Title: Ugt8 (2-hydroxyacylsphingosine 1-beta-galactosyltransferase), Rattus norvegicus

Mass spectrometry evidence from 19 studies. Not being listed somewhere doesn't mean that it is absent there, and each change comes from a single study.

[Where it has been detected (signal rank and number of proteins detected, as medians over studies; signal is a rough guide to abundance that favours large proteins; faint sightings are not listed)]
  INS-1E cells: rank 620 of 10000 (1 study)
  trigeminal ganglion: rank 570 of 4800 (1 study)
  spinal cord: rank 1000 of 5500 (4 studies, 640 to 1400)
  oligodendrocyte precursor cells: rank 870 of 3400 (1 study)
  cerebellar white matter: rank 1600 of 4900 (1 study)
  brain: rank 1600 of 3400 (4 studies, 1500 to 2400)
  hippocampus: rank 2700 of 8000 (3 studies, 1600 to 5300)
  glomerulus: rank 2400 of 6200 (1 study)
  INS-1 832/13 cells: rank 1800 of 3200 (1 study)
  INS-1 cells: rank 2900 of 4600 (1 study)

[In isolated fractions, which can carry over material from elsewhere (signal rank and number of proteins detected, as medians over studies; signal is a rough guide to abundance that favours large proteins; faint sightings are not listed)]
  INS-1E cells, membranes: rank 300 of 9300 (1 study)
  INS-1E cells, nucleus: rank 1500 of 9300 (1 study)

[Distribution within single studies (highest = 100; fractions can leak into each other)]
  fractions of INS-1E cells: membranes 100, whole 42, nucleus 21

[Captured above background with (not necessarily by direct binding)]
  UV crosslinking vs no UV, after pacSph labelling [streptavidin pull-downs of pacSph-labelled sphingolipid-protein complexes from Sgpl1-knockout rat Ins1E cells]: 3.8x (n=4, technical repeats)

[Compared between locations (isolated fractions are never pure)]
  membrane fraction vs total lysate [Rattus norvegicus INS-1E cells]: 1.9x higher (n=3)
  nucleus vs total lysate [Rattus norvegicus INS-1E cells]: 2.1x lower (n=3)
  tubules vs glomeruli, after ex vivo perifusion [Rattus norvegicus]: 17x lower (n=3)
  liver vs brain [Rattus norvegicus]: quantified only in brain (n=8, technical repeats)